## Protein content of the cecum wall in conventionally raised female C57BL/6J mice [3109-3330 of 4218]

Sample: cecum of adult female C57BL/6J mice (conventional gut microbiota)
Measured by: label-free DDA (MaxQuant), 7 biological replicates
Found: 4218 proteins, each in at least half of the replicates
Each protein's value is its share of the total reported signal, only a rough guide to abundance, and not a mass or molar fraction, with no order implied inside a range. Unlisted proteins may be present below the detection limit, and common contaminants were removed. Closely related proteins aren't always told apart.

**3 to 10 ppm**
Acbd5 (Acyl-CoA-binding domain-containing protein 5)
Acyp2 (Acylphosphatase-2)
Adgre5 (Adhesion G protein-coupled receptor E5)
Adi1 (Acireductone dioxygenase)
Aebp1 (Adipocyte enhancer-binding protein 1)
Agpat2 (1-acyl-sn-glycerol-3-phosphate acyltransferase beta)
Agpat5 (1-acyl-sn-glycerol-3-phosphate acyltransferase epsilon)
Ahcyl1 (S-adenosylhomocysteine hydrolase-like protein 1)
Akap9 (A-kinase anchor protein 9)
Akt1s1 (Proline-rich AKT1 substrate 1)
Alg5 (Dolichyl-phosphate beta-glucosyltransferase)
Alox15 (Polyunsaturated fatty acid lipoxygenase ALOX15)
Ankrd13a (Ankyrin repeat domain-containing protein 13A)
App (Amyloid-beta precursor protein)
Arhgef5 (Rho guanine nucleotide exchange factor 5)
Armc1 (Armadillo repeat-containing protein 1)
Asns (Asparagine synthetase [glutamine-hydrolyzing])
Atp6v0a1 (V-type proton ATPase 116 kDa subunit a 1)
Bche (Cholinesterase)
Bod1l (Biorientation of chromosomes in cell division protein 1-like 1)
Btnl1 (Butyrophilin-like protein 1)
Bud31 (Protein BUD31 homolog)
Carmil1 (F-actin-uncapping protein LRRC16A)
Cbl (E3 ubiquitin-protein ligase CBL)
Ccdc124 (Coiled-coil domain-containing protein 124)
Ccdc25 (Coiled-coil domain-containing protein 25)
Cct6b (T-complex protein 1 subunit zeta-2)
Ccz1 (Vacuolar fusion protein CCZ1 homolog)
Cers6 (Ceramide synthase 6)
Cfdp1 (Craniofacial development protein 1)
Chchd6 (MICOS complex subunit Mic25)
Chmp4c (Charged multivesicular body protein 4c)
Ciao1 (Probable cytosolic iron-sulfur protein assembly protein CIAO1)
Clasp1 (CLIP-associating protein 1)
Cldn7 (Claudin-7)
Cmc2 (COX assembly mitochondrial protein 2 homolog)
Cog4 (Conserved oligomeric Golgi complex subunit 4)
Cog7 (Conserved oligomeric Golgi complex subunit 7)
Commd3 (COMM domain-containing protein 3)
Cpe (Carboxypeptidase E)
Creb1 (Cyclic AMP-responsive element-binding protein 1)
Csnk2a2 (Casein kinase II subunit alpha')
Cstf1 (Cleavage stimulation factor subunit 1)
Ctps2 (CTP synthase 2)
Cttnbp2nl (CTTNBP2 N-terminal-like protein)
Cwh43 (PGAP2-interacting protein)
Cystm1 (Cysteine-rich and transmembrane domain-containing protein 1)
Dcakd (Dephospho-CoA kinase domain-containing protein)
Dgat1 (Diacylglycerol O-acyltransferase 1)
Dpm3 (Dolichol-phosphate mannosyltransferase subunit 3)
Dpp7 (Dipeptidyl peptidase 2)
Dpyd (Dihydropyrimidine dehydrogenase [NADP(+)])
Ecm1 (Extracellular matrix protein 1)
Ehbp1l1 (EH domain-binding protein 1-like protein 1)
Eif1ax (Eukaryotic translation initiation factor 1A, X-chromosomal)
Eif2ak2 (Interferon-induced, double-stranded RNA-activated protein kinase)
Eif4g3 (Eukaryotic translation initiation factor 4 gamma 3)
Elac2 (Zinc phosphodiesterase ELAC protein 2)
Endog (Endonuclease G, mitochondrial)
Exoc8 (Exocyst complex component 8)
Fermt3 (Fermitin family homolog 3)
Fgfbp1 (Fibroblast growth factor-binding protein 1)
Fgl2 (Fibroleukin)
Frg1 (Protein FRG1)
Fxr2 (RNA-binding protein FXR2)
Galnt3 (Polypeptide N-acetylgalactosaminyltransferase 3)
Gar1 (H/ACA ribonucleoprotein complex subunit 1)
Gbp3 (Guanylate-binding protein 3)
Gga1 (ADP-ribosylation factor-binding protein GGA1)
Ggh (Gamma-glutamyl hydrolase)
Ggps1 (Geranylgeranyl pyrophosphate synthase)
Gm2a (Ganglioside GM2 activator)
Gnl1 (Guanine nucleotide-binding protein-like 1)
Gnpda2 (Glucosamine-6-phosphate deaminase 2)
Gns (N-acetylglucosamine-6-sulfatase)
Gprc5a (Retinoic acid-induced protein 3)
Gsdmc4 (Gasdermin-C4)
Hccs (Holocytochrome c-type synthase)
Hectd1 (E3 ubiquitin-protein ligase HECTD1)
Hid1 (Protein HID1)
Higd2a (HIG1 domain family member 2A)
Hip1r (Huntingtin-interacting protein 1-related protein)
Hscb (Iron-sulfur cluster co-chaperone protein HscB)
Hsdl1 (Inactive hydroxysteroid dehydrogenase-like protein 1)
Iap (Intestinal-type alkaline phosphatase)
Iba57 (Iron-sulfur cluster assembly factor IBA57, mitochondrial)
Ints3 (Integrator complex subunit 3)
Iscu (Iron-sulfur cluster assembly enzyme ISCU)
Itch (E3 ubiquitin-protein ligase Itchy)
Itgb2 (Integrin beta-2)
Itgb3 (Integrin beta-3)
Itsn1 (Intersectin-1)
Khk (Ketohexokinase)
Kif13a (Kinesin-like protein KIF13A)
Lactb (Serine beta-lactamase-like protein LACTB, mitochondrial)
Larp4 (La-related protein 4)
Larp4b (La-related protein 4B)
Larp7 (La-related protein 7)
Lemd2 (LEM domain-containing protein 2)
Lsm14a (Protein LSM14 homolog A)
Lss (Lanosterol synthase)
Lyz2 (Lysozyme C-2)
Man1a1 (Mannosyl-oligosaccharide 1,2-alpha-mannosidase IA)
Manba (Beta-mannosidase)
Map1lc3b (Microtubule-associated protein 1 light chain 3 beta)
Mapk9/Mapk10 (Mitogen-activated protein kinase 9)
Mboat1 (Membrane-bound glycerophospholipid O-acyltransferase 1)
Mboat7 (Membrane-bound acylglycerophosphatidylinositol O-acyltransferase MBOAT7)
Mcat (Malonyl-CoA-acyl carrier protein transacylase, mitochondrial)
Mlycd (Malonyl-CoA decarboxylase, mitochondrial)
Mmab (Corrinoid adenosyltransferase MMAB)
Mov10 (Putative helicase MOV-10)
Mrpl43 (Large ribosomal subunit protein mL43)
Mrpl58 (Large ribosomal subunit protein mL62)
Mrps12 (Small ribosomal subunit protein uS12m)
Mrps18c (Small ribosomal subunit protein bS18m)
Mtnd5 (NADH-ubiquinone oxidoreductase chain 5)
Mvd (Diphosphomevalonate decarboxylase)
Nelfa (Negative elongation factor A)
Nelfb (Negative elongation factor B)
Nherf4 (Na(+)/H(+) exchange regulatory cofactor NHE-RF4)
Nhlrc3 (NHL repeat-containing protein 3)
Nmral1 (NmrA-like family domain-containing protein 1)
Nop10 (H/ACA ribonucleoprotein complex subunit 3)
Nos1 (Nitric oxide synthase 1)
Nub1 (NEDD8 ultimate buster 1)
Nudt3 (Diphosphoinositol polyphosphate phosphohydrolase 1)
Nup35 (Nucleoporin NUP35)
Nxf1 (Nuclear RNA export factor 1)
P01660 (Ig kappa chain V-III region PC 3741/TEPC 111)
P01799 (Ig heavy chain V-III region ABE-47N)
P2rx4 (P2X purinoceptor 4)
Pafah2 (Platelet-activating factor acetylhydrolase 2, cytoplasmic)
Paip1 (Polyadenylate-binding protein-interacting protein 1)
Palm (Paralemmin-1)
Pbdc1 (Protein PBDC1)
Pcbd2 (Pterin-4-alpha-carbinolamine dehydratase 2)
Pfdn1 (Prefoldin subunit 1)
Pgap1 (GPI inositol-deacylase)
Phactr4 (Phosphatase and actin regulator 4)
Phldb1 (Pleckstrin homology-like domain family B member 1)
Pigk (GPI-anchor transamidase)
Pin4 (Peptidyl-prolyl cis-trans isomerase NIMA-interacting 4)
Pithd1 (PITH domain-containing protein 1)
Plbd2 (Putative phospholipase B-like 2)
Pld1 (Phospholipase D1)
Plscr1 (Phospholipid scramblase 1)
Pnpla2 (Patatin-like phospholipase domain-containing protein 2)
Pnpla6 (Patatin-like phospholipase domain-containing protein 6)
Pofut1 (GDP-fucose protein O-fucosyltransferase 1)
Polr2e (DNA-directed RNA polymerases I, II, and III subunit RPABC1)
Ppie (Peptidyl-prolyl cis-trans isomerase E)
Ppp4r3a (Serine/threonine-protein phosphatase 4 regulatory subunit 3A)
Pqbp1 (Polyglutamine-binding protein 1)
Prpf3 (U4/U6 small nuclear ribonucleoprotein Prp3)
Prpf38b (Pre-mRNA-splicing factor 38B)
Ptk2b (Protein-tyrosine kinase 2-beta)
Ptpn23 (Tyrosine-protein phosphatase non-receptor type 23)
Rab25 (Ras-related protein Rab-25)
Rabggta (Geranylgeranyl transferase type-2 subunit alpha)
Rae1 (mRNA export factor)
Ramac (RNA guanine-N7 methyltransferase activating subunit)
Rars2 (Probable arginine--tRNA ligase, mitochondrial)
Rbks (Ribokinase)
Rbm12 (RNA-binding protein 12)
Rbm22 (Pre-mRNA-splicing factor RBM22)
Rcsd1 (CapZ-interacting protein)
Rmc1 (Regulator of MON1-CCZ1 complex)
Rnf2 (E3 ubiquitin-protein ligase RING2)
Rnps1 (RNA-binding protein with serine-rich domain 1)
Rpia (Ribose-5-phosphate isomerase)
Rrm1 (Ribonucleoside-diphosphate reductase large subunit)
Rtn4ip1 (NAD(P)H oxidoreductase RTN4IP1, mitochondrial)
Sdr39u1 (Epimerase family protein SDR39U1)
Sel1l (Protein sel-1 homolog 1)
Selenoi (Ethanolaminephosphotransferase 1)
Shc1 (SHC-transforming protein 1)
Slain2 (SLAIN motif-containing protein 2)
Slc30a7 (Zinc transporter 7)
Slc35a1 (CMP-sialic acid transporter)
Smc4 (Structural maintenance of chromosomes protein 4)
Snap25 (Synaptosomal-associated protein 25)
Spag9 (C-Jun-amino-terminal kinase-interacting protein 4)
Spg7 (Mitochondrial inner membrane m-AAA protease component paraplegin)
Spryd4 (SPRY domain-containing protein 4)
Stambp (STAM-binding protein)
Stat5b/Stat5a (Signal transducer and activator of transcription 5B)
Stk10 (Serine/threonine-protein kinase 10)
Tab1 (TGF-beta-activated kinase 1 and MAP3K7-binding protein 1)
Tamm41 (Phosphatidate cytidylyltransferase, mitochondrial)
Tbc1d13 (TBC1 domain family member 13)
Thyn1 (Thymocyte nuclear protein 1)
Tmem214 (Transmembrane protein 214)
Tmem87a (Transmembrane protein 87A)
Tmod1 (Tropomodulin-1)
Tns4 (Tensin-4)
Tprg1l (Tumor protein p63-regulated gene 1-like protein)
Tprn (Taperin)
Trim47 (E3 ubiquitin-protein ligase TRIM47)
Trnt1 (CCA tRNA nucleotidyltransferase 1, mitochondrial)
Tspan15 (Tetraspanin-15)
Txlna (Alpha-taxilin)
Txn2 (Thioredoxin, mitochondrial)
Uaca (Uveal autoantigen with coiled-coil domains and ankyrin repeats)
Ube2z (Ubiquitin-conjugating enzyme E2 Z)
Ube4b (Ubiquitin conjugation factor E4 B)
Uck1 (Uridine-cytidine kinase 1)
Uckl1 (Uridine-cytidine kinase-like 1)
Vip (VIP peptides)
Vps26c (Vacuolar protein sorting-associated protein 26C)
Vps45 (Vacuolar protein sorting-associated protein 45)
Vps51 (Vacuolar protein sorting-associated protein 51 homolog)
Vps53 (Vacuolar protein sorting-associated protein 53 homolog)
Wdr11 (WD repeat-containing protein 11)
Wdr26 (WD repeat-containing protein 26)
Zbtb7a (Zinc finger and BTB domain-containing protein 7A)
Zc3h18 (Zinc finger CCCH domain-containing protein 18)
Zc3h4 (Zinc finger CCCH domain-containing protein 4)
Zfand6 (AN1-type zinc finger protein 6)
Zfr (Zinc finger RNA-binding protein)
Znf326 (DBIRD complex subunit ZNF326)
Znrd2 (Protein ZNRD2)